# Protein content of small extracellular vesicles released by human Jurkat T cells (rows 1–151 of 3639)

Small extracellular vesicles were isolated and washed from the culture of Jurkat cells, a human acute T-cell leukaemia line widely used to model T-cell receptor signalling. After isolation, some vesicle preparations were exposed to the anti-CD3 antibody OKT3, which binds the CD3 chains of the T-cell receptor complex, and others were left untreated. This list pools vesicles from both conditions and ranks proteins by measured abundance.

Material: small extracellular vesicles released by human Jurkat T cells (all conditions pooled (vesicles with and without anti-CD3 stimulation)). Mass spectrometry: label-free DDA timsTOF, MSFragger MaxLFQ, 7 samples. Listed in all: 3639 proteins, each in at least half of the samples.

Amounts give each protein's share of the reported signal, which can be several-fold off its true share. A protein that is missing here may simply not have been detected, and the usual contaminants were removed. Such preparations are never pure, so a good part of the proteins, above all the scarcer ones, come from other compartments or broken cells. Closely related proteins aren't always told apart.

| symbol | protein id | name | share (%) | known location |
| --- | --- | --- | --- | --- |
| H2BC1 | Q96A08 | Histone H2B type 1-A | 3.5 | nucleus and chromosome |
| ACTB | P60709 | Actin, cytoplasmic 1 | 3.3 | cytoplasm and cytoskeleton |
| H4C1 | P62805 | Histone H4 | 2.6 | nucleus and chromosome |
| H3-7 | Q5TEC6 | Histone H3-7 | 2.2 | nucleus and chromosome |
| GAPDH | P04406 | Glyceraldehyde-3-phosphate dehydrogenase | 2.1 | cytoplasm and cytosol |
| H2AX | P16104 | Histone H2AX | 1.9 | nucleus and chromosome |
| H2AC18 | Q6FI13 | Histone H2A type 2-A | 1.7 | nucleus and chromosome |
| TUBA1B | P68363 | Tubulin alpha-1B chain | 1.4 | cytoplasm and cytoskeleton |
| H2AC4 | P04908 | Histone H2A type 1-B/E | 1.2 | nucleus and chromosome |
| H2BC4 | P62807 | Histone H2B type 1-C/E/F/G/I | 1.1 | nucleus and chromosome |
| TUBB | P07437 | Tubulin beta chain | 0.94 | cytoplasm and cytoskeleton |
| H1-4 | P10412 | Histone H1.4 | 0.76 | nucleus and chromosome |
| DBNL | Q9UJU6 | Drebrin-like protein | 0.75 | cytoplasm and cytoskeleton |
| CDK1 | P06493 | Cyclin-dependent kinase 1 | 0.74 | nucleus and cytoplasm |
| RPS27A | P62979 | Ubiquitin-ribosomal protein eS31 fusion protein | 0.74 | cytoplasm and nucleus |
| H1-5 | P16401 | Histone H1.5 | 0.66 | nucleus and chromosome |
| MSN | P26038 | Moesin | 0.65 | cell membrane and cytoplasm |
| H2BC20P | Q6DN03 | Putative histone H2B type 2-C | 0.61 | nucleus and chromosome |
| H3C15 | Q71DI3 | Histone H3.2 | 0.58 | nucleus and chromosome |
| PKM | P14618 | Pyruvate kinase PKM | 0.57 | cytoplasm and nucleus |
| ACTBL2 | Q562R1 | Beta-actin-like protein 2 | 0.49 | cytoplasm and cytoskeleton |
| HSP90AB1 | P08238 | Heat shock protein HSP 90-beta | 0.46 | cytoplasm and melanosome |
| H2AZ1 | P0C0S5 | Histone H2A.Z | 0.45 | nucleus and chromosome |
| RAN | P62826 | GTP-binding nuclear protein Ran | 0.38 | nucleus and cytoplasm |
| CORO1A | P31146 | Coronin-1A | 0.37 | cytoplasm and cytoskeleton |
| H1-2 | P16403 | Histone H1.2 | 0.37 | nucleus and chromosome |
| CFL1 | P23528 | Cofilin-1 | 0.36 | nucleus and cytoplasm |
| RPSA | P08865 | Small ribosomal subunit protein uS2 | 0.32 | cell membrane and cytoplasm |
| PDCD6IP | Q8WUM4 | Programmed cell death 6-interacting protein | 0.31 | cytoplasm and cytosol |
| HSPA8 | P11142 | Heat shock cognate 71 kDa protein | 0.31 | cytoplasm and melanosome |
| ENO1 | P06733 | Alpha-enolase | 0.3 | cytoplasm and cell membrane |
| PGK1 | P00558 | Phosphoglycerate kinase 1 | 0.3 | cytoplasm and cytosol |
| EEF1A1 | P68104 | Elongation factor 1-alpha 1 | 0.3 | cytoplasm and nucleus |
| YBX1 | P67809 | Y-box-binding protein 1 | 0.29 | cytoplasm and nucleus |
| CLIC1 | O00299 | Chloride intracellular channel protein 1 | 0.28 | nucleus and cytoplasm |
| XRCC5 | P13010 | X-ray repair cross-complementing protein 5 | 0.28 | nucleus and nucleolus |
| CD81 | P60033 | CD81 antigen | 0.27 | cell membrane and basolateral cell membrane |
| RPS3 | P23396 | Small ribosomal subunit protein uS3 | 0.27 | cytoplasm and nucleus |
| CCT5 | P48643 | T-complex protein 1 subunit epsilon | 0.27 | cytoplasm and cytoskeleton |
| H2AC21 | Q8IUE6 | Histone H2A type 2-B | 0.26 | nucleus and chromosome |
| XRCC6 | P12956 | X-ray repair cross-complementing protein 6 | 0.26 | nucleus and chromosome |
| ANXA6 | P08133 | Annexin A6 | 0.25 | cytoplasm and melanosome |
| CCT8 | P50990 | T-complex protein 1 subunit theta | 0.24 | cytoplasm and cytoskeleton |
| MFGE8 | Q08431 | Lactadherin | 0.24 | membrane and secreted |
| CCT6A | P40227 | T-complex protein 1 subunit zeta | 0.23 | cytoplasm |
| CD82 | P27701 | CD82 antigen | 0.23 | cell membrane and cytoplasmic vesicle |
| SDCBP | O00560 | Syntenin-1 | 0.23 | cell junction and focal adhesion |
| RPS16 | P62249 | Small ribosomal subunit protein uS9 | 0.23 | cytoplasm and nucleus |
| CCT3 | P49368 | T-complex protein 1 subunit gamma | 0.23 | cytoplasm |
| RACK1 | P63244 | Small ribosomal subunit protein RACK1 | 0.23 | cell membrane and cytoplasm |
| CCT7 | Q99832 | T-complex protein 1 subunit eta | 0.22 | cytoplasm |
| EEF1G | P26641 | Elongation factor 1-gamma | 0.22 |  |
| RAP1B | P61224 | Ras-related protein Rap-1b | 0.22 | cell membrane and cytoplasm |
| H1-3 | P16402 | Histone H1.3 | 0.21 | nucleus and chromosome |
| CCT2 | P78371 | T-complex protein 1 subunit beta | 0.21 | cytoplasm |
| PPP2R1A | P30153 | Serine/threonine-protein phosphatase 2A 65 kDa regulatory subunit A alpha isoform | 0.21 | cytoplasm and nucleus |
| RPS18 | P62269 | Small ribosomal subunit protein uS13 | 0.2 | cytoplasm |
| RPS2 | P15880 | Small ribosomal subunit protein uS5 | 0.19 | cytoplasm and nucleus |
| RPL18 | Q07020 | Large ribosomal subunit protein eL18 | 0.19 | cytoplasm and cytosol |
| ITGB1 | P05556 | Integrin beta-1 | 0.19 | cell membrane and cell projection |
| ACLY | P53396 | ATP-citrate synthase | 0.19 | cytoplasm and cytosol |
| PFN1 | P07737 | Profilin-1 | 0.19 | cytoplasm and cytoskeleton |
| RPS8 | P62241 | Small ribosomal subunit protein eS8 | 0.18 | cytoplasm and membrane |
| RPS13 | P62277 | Small ribosomal subunit protein uS15 | 0.18 | cytoplasm and nucleus |
| HLA-A | P04439 | HLA class I histocompatibility antigen, A alpha chain | 0.18 | cell membrane and endoplasmic reticulum |
| RPL7A | P62424 | Large ribosomal subunit protein eL8 | 0.18 | cytoplasm |
| EEF2 | P13639 | Elongation factor 2 | 0.18 | cytoplasm and nucleus |
| MACROH2A1 | O75367 | Core histone macro-H2A.1 | 0.18 | nucleus and chromosome |
| MCM4 | P33991 | DNA replication licensing factor MCM4 | 0.18 | nucleus and chromosome |
| TLN1 | Q9Y490 | Talin-1 | 0.18 | cell projection and ruffle membrane |
| GNAI3 | P08754 | Guanine nucleotide-binding protein G(i) subunit alpha-3 | 0.18 | cytoplasm and cell membrane |
| MRTO4 | Q9UKD2 | mRNA turnover protein 4 homolog | 0.17 | nucleus and nucleolus |
| CLTC | Q00610 | Clathrin heavy chain 1 | 0.17 | cytoplasmic vesicle membrane and membrane |
| RPS26 | P62854 | Small ribosomal subunit protein eS26 | 0.17 | cytoplasm and cytosol |
| TCP1 | P17987 | T-complex protein 1 subunit alpha | 0.17 | cytoplasm and cytosol |
| LARS1 | Q9P2J5 | Leucine--tRNA ligase, cytoplasmic | 0.17 | cytoplasm |
| MYH9 | P35579 | Myosin-9 | 0.17 | cytoplasm and cytoskeleton |
| IGSF8 | Q969P0 | Immunoglobulin superfamily member 8 | 0.17 | cell membrane |
| H2BK1 | A0A2R8Y619 | Histone H2B type 2-K1 | 0.17 | chromosome and nucleus |
| RPS9 | P46781 | Small ribosomal subunit protein uS4 | 0.17 | cytoplasm and nucleus |
| RPS15A | P62244 | Small ribosomal subunit protein uS8 | 0.17 | cytoplasm and nucleus |
| EZR | P15311 | Ezrin | 0.17 | apical cell membrane and cell projection |
| PSMA3 | P25788 | Proteasome subunit alpha type-3 | 0.17 | cytoplasm and nucleus |
| YWHAQ | P27348 | 14-3-3 protein theta | 0.17 | cytoplasm |
| FASN | P49327 | Fatty acid synthase | 0.16 | cytoplasm and melanosome |
| TUBB4A | P04350 | Tubulin beta-4A chain | 0.16 | cytoplasm and cytoskeleton |
| LGALS3BP | Q08380 | Galectin-3-binding protein | 0.16 | secreted and extracellular space |
| ATP1A1 | P05023 | Sodium/potassium-transporting ATPase subunit alpha-1 | 0.16 | cell membrane and basolateral cell membrane |
| RASA2 | Q15283 | Ras GTPase-activating protein 2 | 0.16 | cytoplasm and perinuclear region |
| RPL5 | P46777 | Large ribosomal subunit protein uL18 | 0.16 | cytoplasm and nucleus |
| RPL14 | P50914 | Large ribosomal subunit protein eL14 | 0.16 | cytoplasm |
| TUBA1C | Q9BQE3 | Tubulin alpha-1C chain | 0.16 | cytoplasm and cytoskeleton |
| CCT4 | P50991 | T-complex protein 1 subunit delta | 0.15 | cytoplasm and melanosome |
| PPIA | P62937 | Peptidyl-prolyl cis-trans isomerase A | 0.15 | cytoplasm and secreted |
| LCK | P06239 | Tyrosine-protein kinase Lck | 0.15 | cell membrane and cytoplasm |
| HSP90AA1 | P07900 | Heat shock protein HSP 90-alpha | 0.15 | nucleus and cytoplasm |
| RPL17 | P18621 | Large ribosomal subunit protein uL22 | 0.15 | cytoplasm |
| ACTG1 | P63261 | Actin, cytoplasmic 2 | 0.15 | cytoplasm and cytoskeleton |
| RAC1 | P63000 | Ras-related C3 botulinum toxin substrate 1 | 0.15 | cell membrane and melanosome |
| RPS6 | P62753 | Small ribosomal subunit protein eS6 | 0.15 | cytoplasm and nucleus |
| LCP1 | P13796 | Plastin-2 | 0.15 | cytoplasm and cytoskeleton |
| UBA1 | P22314 | Ubiquitin-like modifier-activating enzyme 1 | 0.15 | cytoplasm and mitochondrion |
| SNRPD2 | P62316 | Small nuclear ribonucleoprotein Sm D2 | 0.15 | cytoplasm and cytosol |
| RAB6A | P20340 | Ras-related protein Rab-6A | 0.15 | Golgi and cytoplasmic vesicle |
| YWHAG | P61981 | 14-3-3 protein gamma | 0.15 | cytoplasm and cytosol |
| IQGAP2 | Q13576 | Ras GTPase-activating-like protein IQGAP2 | 0.15 |  |
| RBBP4 | Q09028 | Histone-binding protein RBBP4 | 0.15 | nucleus and chromosome |
| RPL4 | P36578 | Large ribosomal subunit protein uL4 | 0.14 | cytoplasm |
| ITGA4 | P13612 | Integrin alpha-4 | 0.14 | membrane |
| RPS4X | P62701 | Small ribosomal subunit protein eS4, X isoform | 0.14 | cytoplasm and nucleus |
| RPLP0 | P05388 | Large ribosomal subunit protein uL10 | 0.14 | nucleus and cytoplasm |
| ARF3 | P61204 | ADP-ribosylation factor 3 | 0.14 | Golgi and cytoplasm |
| AHCY | P23526 | Adenosylhomocysteinase | 0.14 | cytoplasm and melanosome |
| RPL11 | P62913 | Large ribosomal subunit protein uL5 | 0.14 | nucleus and nucleolus |
| TTF2 | Q9UNY4 | Transcription termination factor 2 | 0.14 | cytoplasm and nucleus |
| TUBB4B | P68371 | Tubulin beta-4B chain | 0.14 | cytoplasm and cytoskeleton |
| TUBB3 | Q13509 | Tubulin beta-3 chain | 0.14 | cytoplasm and cytoskeleton |
| CD47 | Q08722 | Leukocyte surface antigen CD47 | 0.14 | cell membrane |
| RPS25 | P62851 | Small ribosomal subunit protein eS25 | 0.13 | cytoplasm |
| SPN | P16150 | Leukosialin | 0.13 | membrane and cell projection |
| RPL8 | P62917 | Large ribosomal subunit protein uL2 | 0.13 | cytoplasm |
| HNRNPD | Q14103 | Heterogeneous nuclear ribonucleoprotein D0 | 0.13 | nucleus and cytoplasm |
| GNB1 | P62873 | Guanine nucleotide-binding protein G(I)/G(S)/G(T) subunit beta-1 | 0.13 |  |
| PTPRC | P08575 | Receptor-type tyrosine-protein phosphatase C | 0.13 | cell membrane and membrane raft |
| RPL18A | Q02543 | Large ribosomal subunit protein eL20 | 0.13 | cytoplasm |
| ABRAXAS2 | Q15018 | BRISC complex subunit Abraxas 2 | 0.13 | cytoplasm and nucleus |
| CD53 | P19397 | Leukocyte surface antigen CD53 | 0.13 | cell membrane and cell junction |
| RPS23 | P62266 | Small ribosomal subunit protein uS12 | 0.12 | cytoplasm and cytosol |
| RAB8B | Q92930 | Ras-related protein Rab-8B | 0.12 | cell membrane and cytoplasmic vesicle |
| SLC3A2 | P08195 | Amino acid transporter heavy chain SLC3A2 | 0.12 | apical cell membrane and cell membrane |
| RPL7 | P18124 | Large ribosomal subunit protein uL30 | 0.12 | cytoplasm |
| TPP2 | P29144 | Tripeptidyl-peptidase 2 | 0.12 | cytoplasm and nucleus |
| RAB11B | Q15907 | Ras-related protein Rab-11B | 0.12 | recycling endosome membrane and cytoplasmic vesicle |
| ARHGDIB | P52566 | Rho GDP-dissociation inhibitor 2 | 0.12 | cytoplasm and cytosol |
| TSPAN7 | P41732 | Tetraspanin-7 | 0.12 | membrane |
| RPS3A | P61247 | Small ribosomal subunit protein eS1 | 0.12 | cytoplasm and nucleus |
| PSMC2 | P35998 | 26S proteasome regulatory subunit 7 | 0.12 | cytoplasm |
| SNRPB | P14678 | Small nuclear ribonucleoprotein-associated proteins B and B' | 0.12 | cytoplasm and cytosol |
| RPS11 | P62280 | Small ribosomal subunit protein uS17 | 0.11 | cytoplasm and nucleus |
| RPS14 | P62263 | Small ribosomal subunit protein uS11 | 0.11 | cytoplasm and nucleus |
| INSR | P06213 | Insulin receptor | 0.11 | cell membrane and late endosome |
| PAK2 | Q13177 | Serine/threonine-protein kinase PAK 2 | 0.11 | cytoplasm and nucleus |
| PSMA1 | P25786 | Proteasome subunit alpha type-1 | 0.11 | cytoplasm and nucleus |
| CD3E | P07766 | T-cell surface glycoprotein CD3 epsilon chain | 0.11 | cell membrane |
| WDR1 | O75083 | WD repeat-containing protein 1 | 0.11 | cytoplasm and cytoskeleton |
| PPP2R5A | Q15172 | Serine/threonine-protein phosphatase 2A 56 kDa regulatory subunit alpha isoform | 0.11 | cytoplasm and nucleus |
| ACOT7 | O00154 | Cytosolic acyl coenzyme A thioester hydrolase | 0.11 | cytoplasm and cytosol |
| RPL6 | Q02878 | Large ribosomal subunit protein eL6 | 0.11 | cytoplasm and cytosol |
| HNRNPU | Q00839 | Heterogeneous nuclear ribonucleoprotein U | 0.11 | nucleus and chromosome |
| SLC7A5 | Q01650 | Large neutral amino acids transporter small subunit 1 | 0.11 | apical cell membrane and cell membrane |
| RPS20 | P60866 | Small ribosomal subunit protein uS10 | 0.11 | cytoplasm |

Classic small-vesicle markers rank high, including the tetraspanin CD81, the ESCRT-associated protein ALIX (PDCD6IP) and lactadherin (MFGE8), together with cytoskeletal proteins such as actin, tubulin, moesin and coronin-1A. Core and linker histones are among the most abundant entries, which is often seen in vesicle preparations and may partly reflect co-isolated chromatin or nucleosomes rather than vesicle cargo. Values are each protein's share of the total measured intensity, not absolute amounts.